**Calcium-independent phospholipase A2-gamma isoform 1 (PNPLA8) in Sus scrofa**

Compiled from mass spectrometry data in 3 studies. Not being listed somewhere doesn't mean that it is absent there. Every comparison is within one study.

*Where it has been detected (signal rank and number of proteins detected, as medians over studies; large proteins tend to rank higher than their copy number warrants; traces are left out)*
* anterior pituitary cells | #1200 of 6400 (1 study)
* pituitary gland | #4400 of 6400 (1 study)
* pancreatic ductal organoids | #5200 of 8300 (1 study)